# Protein content of rat C6 glioma cells in culture (1 to 447 of 1341)

C6 is a rat glioma cell line that is widely used as a model of brain tumour cells. These cells were starved overnight in low serum, then kept in serum-free medium with the DMSO vehicle for 24 hours, and whole-cell lysates were analysed. They serve as the untreated reference for cells exposed to a peptidomimetic inhibitor of proprotein convertases, the furin-family proteases that cut precursor proteins into their active forms.

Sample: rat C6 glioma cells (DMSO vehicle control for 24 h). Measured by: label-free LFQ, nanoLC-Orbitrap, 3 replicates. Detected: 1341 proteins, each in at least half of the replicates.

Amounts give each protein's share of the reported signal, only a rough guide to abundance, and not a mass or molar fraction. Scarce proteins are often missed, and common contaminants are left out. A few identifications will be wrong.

Symbol	Accession	Name	Amount (%)
Actb	P60711	Actin, cytoplasmic 1	5.8
Pkm	P11980	Pyruvate kinase PKM	3.9
Anxa2	Q07936	Annexin A2	2.5
Gapdh	P04797	Glyceraldehyde-3-phosphate dehydrogenase	2.2
Vim	P31000	Vimentin	2.1
S100a4	P05942	Protein S100-A4	1.8
H2az1	P0C0S7	Histone H2A.Z	1.7
Ldha	P04642	L-lactate dehydrogenase A chain	1.6
Tuba1a/Tuba3a	P68370	Tubulin alpha-1A chain	1.6
Hsp90ab1	P34058	Heat shock protein HSP 90-beta	1.5
Plec	P30427	Plectin	1.4
Lmna	P48679	Prelamin-A/C	1.4
Hspa8	P63018	Heat shock cognate 71 kDa protein	1.3
Aldoa	P05065	Fructose-bisphosphate aldolase A	1.2
Tubb4b	Q6P9T8	Tubulin beta-4B chain	1
Pgam1	P25113	Phosphoglycerate mutase 1	0.91
Lgals1	P11762	Galectin-1	0.91
Ppia	P10111	Peptidyl-prolyl cis-trans isomerase A	0.86
Eno1	P04764	Alpha-enolase	0.82
H3-3b	Q6LED0	Histone H3.1	0.81
S100a6	P05964	Protein S100-A6	0.8
Atp5f1b	P10719	ATP synthase F(1) complex catalytic subunit beta, mitochondrial	0.77
H4c2	P62804	Histone H4	0.72
Eef1a1	P62630	Elongation factor 1-alpha 1	0.69
Eef2	P05197	Elongation factor 2	0.68
Msn	O35763	Moesin	0.65
Pdia3	P11598	Protein disulfide-isomerase A3	0.65
Atp5f1a	P15999	ATP synthase F(1) complex subunit alpha, mitochondrial	0.64
Actn4	Q9QXQ0	Alpha-actinin-4	0.6
Ywhae	P62260	14-3-3 protein epsilon	0.59
Prdx1	Q63716	Peroxiredoxin-1	0.56
Myh9	Q62812	Myosin-9	0.55
Cltc	P11442	Clathrin heavy chain 1	0.51
Anxa5	P14668	Annexin A5	0.51
Prdx4	Q9Z0V5	Peroxiredoxin-4	0.47
Fasn	P12785	Fatty acid synthase	0.47
Gstt2	P30713	Glutathione S-transferase theta-2	0.45
Hsp90b1	Q66HD0	Endoplasmin	0.44
Anxa1	P07150	Annexin A1	0.43
Anxa6	P48037	Annexin A6	0.42
Nme2	P19804	Nucleoside diphosphate kinase B	0.4
Vcp	P46462	Transitional endoplasmic reticulum ATPase	0.4
Tubb5	P69897	Tubulin beta-5 chain	0.4
H2bc1	Q00715	Histone H2B type 1	0.39
Gsn	Q68FP1	Gelsolin	0.38
Hsp90aa1	P82995	Heat shock protein HSP 90-alpha	0.38
Nqo1	P05982	NAD(P)H dehydrogenase [quinone] 1	0.37
Hnrnpa2b1	A7VJC2	Heterogeneous nuclear ribonucleoproteins A2/B1	0.37
Hspa5	P06761	Endoplasmic reticulum chaperone BiP	0.37
Tpm3	Q63610	Tropomyosin alpha-3 chain	0.35
Ywhaz	P63102	14-3-3 protein zeta/delta	0.34
Vcl	P85972	Vinculin	0.34
Sod1	P07632	Superoxide dismutase [Cu-Zn]	0.34
Arhgdia	Q5XI73	Rho GDP-dissociation inhibitor 1	0.34
Cspg4	Q00657	Chondroitin sulfate proteoglycan 4	0.33
Atp1a1	P06685	Sodium/potassium-transporting ATPase subunit alpha-1	0.33
Sptan1	P16086	Spectrin alpha chain, non-erythrocytic 1	0.33
Capg	Q6AYC4	Macrophage-capping protein	0.3
Tpi1	P48500	Triosephosphate isomerase	0.29
Dpysl2	P47942	Dihydropyrimidinase-related protein 2	0.29
Got2	P00507	Aspartate aminotransferase, mitochondrial	0.29
Mdh2	P04636	Malate dehydrogenase, mitochondrial	0.28
P4hb	P04785	Protein disulfide-isomerase	0.28
Rps27a/Uba52/Ubb/…	P62982	Ubiquitin-ribosomal protein eS31 fusion protein	0.28
Rpl13	P41123	Large ribosomal subunit protein eL13	0.27
Dpysl3	Q62952	Dihydropyrimidinase-related protein 3	0.27
Snd1	Q66X93	Staphylococcal nuclease domain-containing protein 1	0.26
Akr1b7	Q5RJP0	Aldo-keto reductase family 1 member B7	0.26
Calm3/Calm2/Calm1	P0DP31	Calmodulin-3	0.25
Rps4x	P62703	Small ribosomal subunit protein eS4	0.25
Rack1	P63245	Small ribosomal subunit protein RACK1	0.25
Eef1g	Q68FR6	Elongation factor 1-gamma	0.25
Hnrnpk	P61980	Heterogeneous nuclear ribonucleoprotein K	0.24
Eef1d	Q68FR9	Elongation factor 1-delta	0.24
Pgk1	P16617	Phosphoglycerate kinase 1	0.24
Dync1h1	P38650	Cytoplasmic dynein 1 heavy chain 1	0.24
Hspd1	P63039	60 kDa heat shock protein, mitochondrial	0.24
Slc25a4	Q05962	ADP/ATP translocase 1	0.24
Hnrnpm	Q62826	Heterogeneous nuclear ribonucleoprotein M	0.24
Ptma	P06302	Prothymosin alpha	0.24
Rpsa	P38983	Small ribosomal subunit protein uS2	0.23
Calr	P18418	Calreticulin	0.23
Pdia6	Q63081	Protein disulfide-isomerase A6	0.23
Fn1	P04937	Fibronectin	0.22
Rps3	P62909	Small ribosomal subunit protein uS3	0.22
Tagln2	Q5XFX0	Transgelin-2	0.22
Uba1	Q5U300	Ubiquitin-like modifier-activating enzyme 1	0.22
Glud1	P10860	Glutamate dehydrogenase 1, mitochondrial	0.21
Pebp1	P31044	Phosphatidylethanolamine-binding protein 1	0.21
Septin2	Q91Y81	Septin-2	0.21
Rnh1	P29315	Ribonuclease inhibitor	0.21
Cct3	Q6P502	T-complex protein 1 subunit gamma	0.21
Tcp1	P28480	T-complex protein 1 subunit alpha	0.2
Rpl18	P12001	Large ribosomal subunit protein eL18	0.2
Rpl8	P62919	Large ribosomal subunit protein uL2	0.19
Calu	O35783	Calumenin	0.19
Rpl4	P50878	Large ribosomal subunit protein uL4	0.19
Cfl1	P45592	Cofilin-1	0.18
Eif3a	Q1JU68	Eukaryotic translation initiation factor 3 subunit A	0.18
Eif4a2	Q5RKI1	Eukaryotic initiation factor 4A-II	0.18
Hspa9	P48721	Stress-70 protein, mitochondrial	0.18
Nono	Q5FVM4	Non-POU domain-containing octamer-binding protein	0.18
Npm1	P13084	Nucleophosmin	0.18
Rps18	P62271	Small ribosomal subunit protein uS13	0.17
Tkt	P50137	Transketolase	0.17
G6pdx	P05370	Glucose-6-phosphate 1-dehydrogenase	0.16
Ahcyl1	B5DFN2	S-adenosylhomocysteine hydrolase-like protein 1	0.16
Mfge8	P70490	Lactadherin	0.16
Kpnb1	P52296	Importin subunit beta-1	0.16
Aco2	Q9ER34	Aconitate hydratase, mitochondrial	0.16
Rps8	P62243	Small ribosomal subunit protein eS8	0.16
Clic1	Q6MG61	Chloride intracellular channel protein 1	0.15
Cct2	Q5XIM9	T-complex protein 1 subunit beta	0.15
Aldh3a1	P11883	Aldehyde dehydrogenase, dimeric NADP-preferring	0.15
Akr1b1	P07943	Aldo-keto reductase family 1 member B1	0.15
Htra1	Q9QZK5	Serine protease HTRA1	0.15
Gstp1	P04906	Glutathione S-transferase P	0.14
Gnb2	P54313	Guanine nucleotide-binding protein G(I)/G(S)/G(T) subunit beta-2	0.14
Gpi	Q6P6V0	Glucose-6-phosphate isomerase	0.14
Atic	O35567	Bifunctional purine biosynthesis protein ATIC	0.14
Hk1	P05708	Hexokinase-1	0.14
Ctsb	P00787	Cathepsin B	0.14
Spp1	P08721	Osteopontin	0.14
Ywhaq	P68255	14-3-3 protein theta	0.14
Anxa4	P55260	Annexin A4	0.14
Pfn1	P62963	Profilin-1	0.14
Nedd4	Q62940	E3 ubiquitin-protein ligase NEDD4	0.14
Rps28	P62859	Small ribosomal subunit protein eS28	0.14
Prdx2	P35704	Peroxiredoxin-2	0.13
Rps5	P24050	Small ribosomal subunit protein uS7	0.13
Pfkl	P30835	ATP-dependent 6-phosphofructokinase, liver type	0.13
Hnrnpu	Q6IMY8	Heterogeneous nuclear ribonucleoprotein U	0.13
Hnrnph1	Q8VHV7	Heterogeneous nuclear ribonucleoprotein H	0.13
Grn	P23785	Progranulin	0.13
Phb1	P67779	Prohibitin 1	0.13
Cct5	Q68FQ0	T-complex protein 1 subunit epsilon	0.13
Phb2	Q5XIH7	Prohibitin-2	0.12
Acly	P16638	ATP-citrate synthase	0.12
Myl6	Q64119	Myosin light polypeptide 6	0.12
Rpn1	P07153	Dolichyl-diphosphooligosaccharide--protein glycosyltransferase subunit 1	0.12
Gdi2	P50399	Rab GDP dissociation inhibitor beta	0.12
Dars1	P15178	Aspartate--tRNA ligase, cytoplasmic	0.12
Pnp	P85973	Purine nucleoside phosphorylase	0.12
Septin11	B3GNI6	Septin-11	0.12
Rps16	P62250	Small ribosomal subunit protein uS9	0.12
Rpl7	P05426	Large ribosomal subunit protein uL30	0.12
Psmd2	Q4FZT9	26S proteasome non-ATPase regulatory subunit 2	0.11
Glg1	Q62638	Golgi apparatus protein 1	0.11
Nucb1	Q63083	Nucleobindin-1	0.11
Mif	P30904	Macrophage migration inhibitory factor	0.11
Ckb	P07335	Creatine kinase B-type	0.11
Rpl6	P21533	Large ribosomal subunit protein eL6	0.11
Pgd	P85968	6-phosphogluconate dehydrogenase, decarboxylating	0.11
Aldoc	P09117	Fructose-bisphosphate aldolase C	0.11
Wdr1	Q5RKI0	WD repeat-containing protein 1	0.11
Lmnb1	P70615	Lamin-B1	0.11
Rlc-a/Myl12b	P13832	Myosin regulatory light chain RLC-A	0.11
Ncl	P13383	Nucleolin	0.11
Arf1/Arf3/Arf2	P84079	ADP-ribosylation factor 1	0.11
Actn1	Q9Z1P2	Alpha-actinin-1	0.11
Cs	Q8VHF5	Citrate synthase, mitochondrial	0.11
Rpl12	P23358	Large ribosomal subunit protein uL11	0.11
Ddx39b	Q63413	Spliceosome RNA helicase Ddx39b	0.11
Rpl15	P61314	Large ribosomal subunit protein eL15	0.11
Rps27	Q71TY3	Small ribosomal subunit protein eS27	0.11
Rpl3	P21531	Large ribosomal subunit protein uL3	0.1
Ugdh	O70199	UDP-glucose 6-dehydrogenase	0.1
Psap	P10960	Prosaposin	0.1
Aldh2	P11884	Aldehyde dehydrogenase, mitochondrial	0.1
H1-4	P15865	Histone H1.4	0.1
Ran/Rasl2-9	P62828	GTP-binding nuclear protein Ran	0.1
Stip1	O35814	Stress-induced-phosphoprotein 1	0.1
Hnrnpa3	Q6URK4	Heterogeneous nuclear ribonucleoprotein A3	0.099
Rps9	P29314	Small ribosomal subunit protein uS4	0.098
Hspa4	O88600	Heat shock 70 kDa protein 4	0.098
Acat2	Q5XI22	Acetyl-CoA acetyltransferase, cytosolic	0.096
Sec31a	Q9Z2Q1	Protein transport protein Sec31A	0.095
Dstn	Q7M0E3	Destrin	0.094
Pcna	P04961	Proliferating cell nuclear antigen	0.093
Tuba1b/Tuba4a	Q6P9V9	Tubulin alpha-1B chain	0.093
Anp32b	Q9EST6	Acidic leucine-rich nuclear phosphoprotein 32 family member B	0.093
Smc3	P97690	Structural maintenance of chromosomes protein 3	0.092
Cavin1	P85125	Caveolae-associated protein 1	0.092
Rps11	P62282	Small ribosomal subunit protein uS17	0.092
Psmc5	P62198	26S proteasome regulatory subunit 8	0.09
Rhoa	P61589	Transforming protein RhoA	0.089
Rpl31	P62902	Large ribosomal subunit protein eL31	0.088
Got1	P13221	Aspartate aminotransferase, cytoplasmic	0.087
Rps14	P13471	Small ribosomal subunit protein uS11	0.087
Aldh9a1	Q9JLJ3	4-trimethylaminobutyraldehyde dehydrogenase	0.087
Cap1	Q08163	Adenylyl cyclase-associated protein 1	0.087
Eif3b	Q4G061	Eukaryotic translation initiation factor 3 subunit B	0.086
Copb2	O35142	Coatomer subunit beta'	0.085
Tars1	Q5XHY5	Threonine--tRNA ligase 1, cytoplasmic	0.085
Psma1	P18420	Proteasome subunit alpha type-1	0.084
Hnrnph2	Q6AY09	Heterogeneous nuclear ribonucleoprotein H2	0.084
Fdps	P05369	Farnesyl pyrophosphate synthase	0.084
Eif5a	Q3T1J1	Eukaryotic translation initiation factor 5A-1	0.084
Rplp0	P19945	Large ribosomal subunit protein uL10	0.083
Actr3	Q4V7C7	Actin-related protein 3	0.082
St13	P50503	Hsc70-interacting protein	0.081
Lgals3	P08699	Galectin-3	0.081
Idh2	P56574	Isocitrate dehydrogenase [NADP], mitochondrial	0.081
Rps21	P05765	Small ribosomal subunit protein eS21	0.08
Ptges3	P83868	Prostaglandin E synthase 3	0.079
Pgm1	P38652	Phosphoglucomutase-1	0.078
Cavin3	Q9Z1H9	Caveolae-associated protein 3	0.077
Rpl19	P84100	Large ribosomal subunit protein eL19	0.077
Pfkp	P47860	ATP-dependent 6-phosphofructokinase, platelet type	0.077
Plp2	Q6P742	Proteolipid protein 2	0.077
Pdcd6	G3V7W1	Programmed cell death protein 6	0.077
Vars1	Q04462	Valine--tRNA ligase	0.077
Ehd2	Q4V8H8	EH domain-containing protein 2	0.076
Psmb1	P18421	Proteasome subunit beta type-1	0.074
Psmc2	Q63347	26S proteasome regulatory subunit 7	0.074
Fkbp1a	Q62658	Peptidyl-prolyl cis-trans isomerase FKBP1A	0.074
Rab6a	Q9WVB1	Ras-related protein Rab-6A	0.074
Rps25	P62853	Small ribosomal subunit protein eS25	0.074
Rps3a	P49242	Small ribosomal subunit protein eS1	0.073
Atp2a2	P11507	Sarcoplasmic/endoplasmic reticulum calcium ATPase 2	0.073
Tmpo	Q62733	Lamina-associated polypeptide 2, isoform beta	0.073
Uqcrc1	Q68FY0	Cytochrome b-c1 complex subunit 1, mitochondrial	0.073
Canx	P35565	Calnexin	0.073
Hnrnpa1	P04256	Heterogeneous nuclear ribonucleoprotein A1	0.073
Lrrc59	Q5RJR8	Leucine-rich repeat-containing protein 59	0.073
Capza2	Q3T1K5	F-actin-capping protein subunit alpha-2	0.073
Ddost	Q641Y0	Dolichyl-diphosphooligosaccharide--protein glycosyltransferase 48 kDa subunit	0.073
Arpc2	P85970	Actin-related protein 2/3 complex subunit 2	0.072
Dnm2	P39052	Dynamin-2	0.072
Tufm	P85834	Elongation factor Tu, mitochondrial	0.072
Gnb1	P54311	Guanine nucleotide-binding protein G(I)/G(S)/G(T) subunit beta-1	0.071
Rps26	P62856	Small ribosomal subunit protein eS26	0.071
Gnai2	P04897	Guanine nucleotide-binding protein G(i) subunit alpha-2	0.071
Cct4	Q7TPB1	T-complex protein 1 subunit delta	0.07
Rpl10a	P62907	Large ribosomal subunit protein uL1	0.07
Ywhah	P68511	14-3-3 protein eta	0.069
Pabpc1	Q9EPH8	Polyadenylate-binding protein 1	0.069
Myo1c	Q63355	Unconventional myosin-Ic	0.069
Gda	Q9WTT6	Guanine deaminase	0.069
Rad23b	Q4KMA2	UV excision repair protein RAD23 homolog B	0.068
Niban2	B4F7E8	Protein Niban 2	0.068
Ywhab	P35213	14-3-3 protein beta/alpha	0.068
Acsl3	Q63151	Fatty acid CoA ligase Acsl3	0.068
Eif4h	Q5XI72	Eukaryotic translation initiation factor 4H	0.068
Psmb6	P28073	Proteasome subunit beta type-6	0.068
Pdha1	P26284	Pyruvate dehydrogenase E1 component subunit alpha, somatic form, mitochondrial	0.068
Pa2g4	Q6AYD3	Proliferation-associated protein 2G4	0.067
Eif2s1	P68101	Eukaryotic translation initiation factor 2 subunit 1	0.067
Hspa1l	P55063	Heat shock 70 kDa protein 1-like	0.067
Vwa5a	Q75WE7	von Willebrand factor A domain-containing protein 5A	0.067
Hdlbp	Q9Z1A6	Vigilin	0.067
Rpn2	P25235	Dolichyl-diphosphooligosaccharide--protein glycosyltransferase subunit 2	0.065
Mesd	Q5U2R7	LRP chaperone MESD	0.065
Psmd11	F1LMZ8	26S proteasome non-ATPase regulatory subunit 11	0.063
Rpl18a	P62718	Large ribosomal subunit protein eL20	0.062
Mapk3	P21708	Mitogen-activated protein kinase 3	0.062
Sdha	Q920L2	Succinate dehydrogenase [ubiquinone] flavoprotein subunit, mitochondrial	0.061
Pgls	P85971	6-phosphogluconolactonase	0.061
Qars1	Q66H61	Glutamine--tRNA ligase	0.061
Myh10	Q9JLT0	Myosin-10	0.061
Rpl7a	P62425	Large ribosomal subunit protein eL8	0.06
Vdac1	Q9Z2L0	Non-selective voltage-gated ion channel VDAC1	0.06
Pdlim1	P52944	PDZ and LIM domain protein 1	0.06
Trap1	Q5XHZ0	Heat shock protein 75 kDa, mitochondrial	0.06
Clta	P08081	Clathrin light chain A	0.06
Psma5	P34064	Proteasome subunit alpha type-5	0.059
Rpl13a	P35427	Large ribosomal subunit protein uL13	0.059
Kif5b	Q2PQA9	Kinesin-1 heavy chain	0.059
Lonp1	Q924S5	Lon protease homolog, mitochondrial	0.059
Septin9	Q9QZR6	Septin-9	0.059
Capzb	Q5XI32	F-actin-capping protein subunit beta	0.058
Psmd1	O88761	26S proteasome non-ATPase regulatory subunit 1	0.058
Ywhag	P61983	14-3-3 protein gamma	0.058
Khsrp	Q99PF5	Far upstream element-binding protein 2	0.058
Cd44	P26051	CD44 antigen	0.058
Rpl30	P62890	Large ribosomal subunit protein eL30	0.058
Rars1	P40329	Arginine--tRNA ligase, cytoplasmic	0.058
Copb1	P23514	Coatomer subunit beta	0.058
Oplah	P97608	5-oxoprolinase	0.058
Uggt1	Q9JLA3	UDP-glucose:glycoprotein glucosyltransferase 1	0.058
Ube2n	Q9EQX9	Ubiquitin-conjugating enzyme E2 N	0.057
Dctn1	P28023	Dynactin subunit 1	0.057
Atp2b1	P11505	Plasma membrane calcium-transporting ATPase 1	0.057
Rps20	P60868	Small ribosomal subunit protein uS10	0.057
Psmb2	P40307	Proteasome subunit beta type-2	0.057
Capn2	Q07009	Calpain-2 catalytic subunit	0.057
Hyou1	Q63617	Hypoxia up-regulated protein 1	0.057
Rab7a	P09527	Ras-related protein Rab-7a	0.057
Dbi	P11030	Acyl-CoA-binding protein	0.057
Phgdh	O08651	D-3-phosphoglycerate dehydrogenase	0.056
Cyb5r3	P20070	NADH-cytochrome b5 reductase 3	0.056
Cand1	P97536	Cullin-associated NEDD8-dissociated protein 1	0.056
Nsfl1c	O35987	NSFL1 cofactor p47	0.056
Eif2s3	P81795	Eukaryotic translation initiation factor 2 subunit 3, X-linked	0.056
Rps13	P62278	Small ribosomal subunit protein uS15	0.056
Ppp2ca/Ppp2cb	P63331	Serine/threonine-protein phosphatase 2A catalytic subunit alpha isoform	0.055
Cald1	Q62736	Non-muscle caldesmon	0.055
Psmb5	P28075	Proteasome subunit beta type-5	0.055
Stmn1	P13668	Stathmin	0.055
Bag6	Q6MG49	Large proline-rich protein BAG6	0.054
Rtn4	Q9JK11	Reticulon-4	0.054
Fubp1	Q32PX7	Far upstream element-binding protein 1	0.054
Hsph1	Q66HA8	Heat shock protein 105 kDa	0.054
Rps15a	P62246	Small ribosomal subunit protein uS8	0.054
Mrc2	Q4TU93	C-type mannose receptor 2	0.054
Esyt1	Q9Z1X1	Extended synaptotagmin-1	0.053
Psmc1	P62193	26S proteasome regulatory subunit 4	0.053
Bgn	P47853	Biglycan	0.053
Gaa	Q6P7A9	Lysosomal alpha-glucosidase	0.053
Paics	P51583	Bifunctional phosphoribosylaminoimidazole carboxylase/phosphoribosylaminoimidazole succinocarboxamide synthetase	0.053
Sec22b	Q4KM74	Vesicle-trafficking protein SEC22b	0.053
Pls3	Q63598	Plastin-3	0.053
Acadl	P15650	Long-chain specific acyl-CoA dehydrogenase, mitochondrial	0.053
Impa1	P97697	Inositol monophosphatase 1	0.053
Ybx1	P62961	Y-box-binding protein 1	0.053
Map1b	P15205	Microtubule-associated protein 1B	0.052
Arcn1	Q66H80	Coatomer subunit delta	0.052
Elob	P62870	Elongin-B	0.052
Pygb	P53534	Glycogen phosphorylase, brain form	0.051
Eif3c	B5DFC8	Eukaryotic translation initiation factor 3 subunit C	0.051
Dlst	Q01205	Dihydrolipoyllysine-residue succinyltransferase component of 2-oxoglutarate dehydrogenase complex, mitochondrial	0.051
Sars1	Q6P799	Serine--tRNA ligase, cytoplasmic	0.051
Actr2	Q5M7U6	Actin-related protein 2	0.051
Ddb1	Q9ESW0	DNA damage-binding protein 1	0.051
Set	Q63945	Protein SET	0.05
Dbnl	Q9JHL4	Drebrin-like protein	0.05
Rps6	P62755	Small ribosomal subunit protein eS6	0.049
Hadhb	Q60587	Trifunctional enzyme subunit beta, mitochondrial	0.049
Ezr	P31977	Ezrin	0.049
Penk	P04094	Proenkephalin-A	0.049
Cd14	Q63691	Monocyte differentiation antigen CD14	0.049
Gss	P46413	Glutathione synthetase	0.049
Rpl14	Q63507	Large ribosomal subunit protein eL14	0.049
Selenbp1	Q8VIF7	Methanethiol oxidase	0.048
Septin7	Q9WVC0	Septin-7	0.048
Clic4	Q9Z0W7	Chloride intracellular channel protein 4	0.048
Ilk	Q99J82	Scaffold protein ILK	0.048
Ahcy	P10760	Adenosylhomocysteinase	0.048
Tpm4	P09495	Tropomyosin alpha-4 chain	0.048
Akr1a1	P51635	Aldo-keto reductase family 1 member A1	0.048
Rpl10	Q6PDV7	Large ribosomal subunit protein uL16	0.048
Gars1	Q5I0G4	Glycine--tRNA ligase	0.048
Mdh1	O88989	Malate dehydrogenase, cytoplasmic	0.047
Atp5mf	D3ZAF6	ATP synthase F(0) complex subunit f, mitochondrial	0.047
Rplp2	P02401	Large ribosomal subunit protein P2	0.047
Tes	Q2LAP6	Testin	0.047
Rpl5	P09895	Large ribosomal subunit protein uL18	0.047
Snrnp200	F1LNJ2	U5 small nuclear ribonucleoprotein 200 kDa helicase	0.046
Myadm	Q6VBQ5	Myeloid-associated differentiation marker	0.046
Psma3	P18422	Proteasome subunit alpha type-3	0.046
Fth1	P19132	Ferritin heavy chain	0.046
Slc25a3	P16036	Solute carrier family 25 member 3	0.046
Pdia4	P38659	Protein disulfide-isomerase A4	0.046
Cbr1	P47727	Carbonyl reductase [NADPH] 1	0.046
Sacm1l	Q9ES21	Phosphatidylinositol-3-phosphatase SAC1	0.045
Copg2	D4ABY2	Coatomer subunit gamma-2	0.045
Anp32a	P49911	Acidic leucine-rich nuclear phosphoprotein 32 family member A	0.045
Srsf6	G3V6S8	Serine/arginine-rich splicing factor 6	0.045
Hnrnpf	Q794E4	Heterogeneous nuclear ribonucleoprotein F	0.045
Uso1	P41542	General vesicular transport factor p115	0.045
Impdh2	E9PU28	Inosine-5'-monophosphate dehydrogenase 2	0.045
Rps19	P17074	Small ribosomal subunit protein eS19	0.044
Serpinb1a	Q4G075	Leukocyte elastase inhibitor A	0.044
Ptbp1	Q00438	Polypyrimidine tract-binding protein 1	0.044
Otub1	B2RYG6	Ubiquitin thioesterase OTUB1	0.044
Ftl1/Ripor2	P02793	Ferritin light chain 1	0.044
Uchl1	Q00981	Ubiquitin carboxyl-terminal hydrolase isozyme L1	0.044
Hsd17b10	O70351	3-hydroxyacyl-CoA dehydrogenase type-2	0.044
Rps12	P63324	Small ribosomal subunit protein eS12	0.043
Vdac2	P81155	Non-selective voltage-gated ion channel VDAC2	0.043
Mt-co2	P00406	Cytochrome c oxidase subunit 2	0.043
Idh3a	Q99NA5	Isocitrate dehydrogenase [NAD] subunit alpha, mitochondrial	0.043
Copg1	Q4AEF8	Coatomer subunit gamma-1	0.042
Sfxn3	Q9JHY2	Sideroflexin-3	0.042
Lasp1	Q99MZ8	LIM and SH3 domain protein 1	0.042
Gpc1	P35053	Glypican-1	0.042
Ddt	P80254	D-dopachrome decarboxylase	0.042
Flnc	D3ZHA0	Filamin-C	0.042
Ctbp1	Q9Z2F5	C-terminal-binding protein 1	0.042
Taldo1	Q9EQS0	Transaldolase	0.042
Snrpn/Snrpb	P63164	Small nuclear ribonucleoprotein-associated protein N	0.042
Cotl1	B0BNA5	Coactosin-like protein	0.042
Psmc3	Q63569	26S proteasome regulatory subunit 6A	0.042
Mat2a	P18298	S-adenosylmethionine synthase isoform type-2	0.042
Txn	P11232	Thioredoxin	0.042
Aars1	P50475	Alanine--tRNA ligase, cytoplasmic	0.042
Dnm1l	O35303	Dynamin-1-like protein	0.042
Lrpprc	Q5SGE0	Leucine-rich PPR motif-containing protein, mitochondrial	0.041
Tjp1	A0A0G2K2P5	Tight junction protein ZO-1	0.041
Fkbp4	Q9QVC8	Peptidyl-prolyl cis-trans isomerase FKBP4	0.041
Rab11b/Rab11a	O35509	Ras-related protein Rab-11B	0.041
Slk	O08815	STE20-like serine/threonine-protein kinase	0.041
Oat	P04182	Ornithine aminotransferase, mitochondrial	0.041
Eif4a3	Q3B8Q2	Eukaryotic initiation factor 4A-III	0.041
Aqp1	P29975	Aquaporin-1	0.041
Slc25a5	Q09073	ADP/ATP translocase 2	0.041
Epdr1	Q5XII0	Mammalian ependymin-related protein 1	0.04
Rpl26	P12749	Large ribosomal subunit protein uL24	0.04
Ap2m1	P84092	AP-2 complex subunit mu	0.04
Rac1	Q6RUV5	Ras-related C3 botulinum toxin substrate 1	0.04
Ogdh	Q5XI78	2-oxoglutarate dehydrogenase complex component E1	0.039
Etfb	Q68FU3	Electron transfer flavoprotein subunit beta	0.039
Hnrnpl	F1LQ48	Heterogeneous nuclear ribonucleoprotein L	0.039
Map4	Q5M7W5	Microtubule-associated protein 4	0.039
Cdk1	P39951	Cyclin-dependent kinase 1	0.039
Tbca	Q6PEC1	Tubulin-specific chaperone A	0.039
Tecr	Q64232	Very-long-chain enoyl-CoA reductase	0.039
Trim28	O08629	Transcription intermediary factor 1-beta	0.039
Atp6v1b2	P62815	V-type proton ATPase subunit B, brain isoform	0.039
Prpf19	Q9JMJ4	Pre-mRNA-processing factor 19	0.039
Banf1	Q9R1T1	Barrier-to-autointegration factor	0.039
Psma6	P60901	Proteasome subunit alpha type-6	0.038
Mapre1	Q66HR2	Microtubule-associated protein RP/EB family member 1	0.038
Hsd17b4	P97852	Peroxisomal multifunctional enzyme type 2	0.038
Aldh7a1	Q64057	Alpha-aminoadipic semialdehyde dehydrogenase	0.038
Acot7	Q64559	Cytosolic acyl coenzyme A thioester hydrolase	0.038
Eif3d	Q6AYK8	Eukaryotic translation initiation factor 3 subunit D	0.038
Nherf1	Q9JJ19	Na(+)/H(+) exchange regulatory cofactor NHE-RF1	0.038
Glrx3	Q9JLZ1	Glutaredoxin-3	0.038
Rps10	P63326	Small ribosomal subunit protein eS10	0.038
Ubr4	Q2TL32	E3 ubiquitin-protein ligase UBR4	0.037
Anxa3	P14669	Annexin A3	0.037
Tyms	P45352	Thymidylate synthase	0.037
Thop1	P24155	Thimet oligopeptidase	0.037
Dad1	P61805	Dolichyl-diphosphooligosaccharide--protein glycosyltransferase subunit DAD1	0.037
Hadha	Q64428	Trifunctional enzyme subunit alpha, mitochondrial	0.037
Rbm3	Q925G0	RNA-binding protein 3	0.037
Hk2	P27881	Hexokinase-2	0.037
Lap3	Q68FS4	Cytosol aminopeptidase	0.037
Capns1	Q64537	Calpain small subunit 1	0.037
Matr3	P43244	Matrin-3	0.037
Ap2b1	P62944	AP-2 complex subunit beta	0.037
Aga	P30919	N(4)-(Beta-N-acetylglucosaminyl)-L-asparaginase	0.036
Ppp1ca	P62138	Serine/threonine-protein phosphatase PP1-alpha catalytic subunit	0.036
Ap2a2	P18484	AP-2 complex subunit alpha-2	0.036
Nptxr	O35764	Neuronal pentraxin receptor	0.036
Prmt1	Q63009	Protein arginine N-methyltransferase 1	0.036
Ube2v2	Q7M767	Ubiquitin-conjugating enzyme E2 variant 2	0.036
Ppib	P24368	Peptidyl-prolyl cis-trans isomerase B	0.036
Oxct1	B2GV06	Succinyl-CoA:3-ketoacid coenzyme A transferase 1, mitochondrial	0.036
Pgrmc1	P70580	Membrane-associated progesterone receptor component 1	0.036
Psme1	Q63797	Proteasome activator complex subunit 1	0.036
Vamp3	P63025	Vesicle-associated membrane protein 3	0.035
Tpr	F1MA98	Nucleoprotein TPR	0.035
Snx3	Q5U211	Sorting nexin-3	0.035
Arl6ip5	Q9ES40	PRA1 family protein 3	0.035
Rps2	P27952	Small ribosomal subunit protein uS5	0.035

Cytoskeletal proteins and glycolytic enzymes (pyruvate kinase, GAPDH, lactate dehydrogenase A, aldolase A, enolase) dominate the top of the list, as is typical of fast-growing cultured tumour cells. Vimentin and S100-A4, markers of a mesenchymal, migratory phenotype, rank high, and the detoxifying enzyme NQO1 is also prominent.